== Pseudomonas aeruginosa rne (Ribonuclease E) ==

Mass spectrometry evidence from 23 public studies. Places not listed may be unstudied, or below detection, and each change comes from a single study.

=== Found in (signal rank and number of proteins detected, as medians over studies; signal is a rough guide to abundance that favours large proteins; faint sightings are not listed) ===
- cultured cells (Pseudomonas aeruginosa with Pseudomonas phage phiKZ) | #130 of 3000 (2 studies, 110 to 150)
- cultured cells | #130 of 2700 (16 studies, middle half 100 to 250)
- intracellular in epithelial cells (Pseudomonas aeruginosa with Homo sapiens) | #210 of 4200 (1 study)
- cultured cells (Pseudomonas aeruginosa with Pseudomonas phage WCHPA-P1) | #510 of 3400 (1 study)
- pellicle biofilm | #680 of 1800 (1 study)

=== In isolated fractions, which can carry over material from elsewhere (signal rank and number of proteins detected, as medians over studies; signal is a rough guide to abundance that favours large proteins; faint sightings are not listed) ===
- cultured cells, polyphosphate granule-enriched pellet | #17 of 720 (1 study)
- cultured cells, cell surface | #63 of 930 (1 study)
- cultured cells, extracellular vesicles | #130 of 1500 (2 studies, 78 to 190)
- cultured cells, soluble fraction | #210 of 2200 (1 study)
- cultured cells, culture medium | #120 of 440 (1 study)

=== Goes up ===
- nutrient-replete growth vs 48 h nitrogen starvation, in Pseudomonas aeruginosa UCBPP-PA14 cells in MOPS minimal medium: 2.5x (n=4)

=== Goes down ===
- oxaborole-resistant mutant 5 vs wild type, in Pseudomonas aeruginosa cultured in LB medium to early stationary phase: 1.5x (n=4)
- oxaborole-resistant mutant 7 vs wild type, in Pseudomonas aeruginosa cultured in LB medium to early stationary phase: 1.6x (n=4)
- oxaborole-resistant mutant 10 vs wild type, in Pseudomonas aeruginosa cultured in LB medium to early stationary phase: 1.5x (n=4)
- oxaborole-resistant mutant 11 vs wild type, in Pseudomonas aeruginosa cultured in LB medium to early stationary phase: 1.6x (n=4)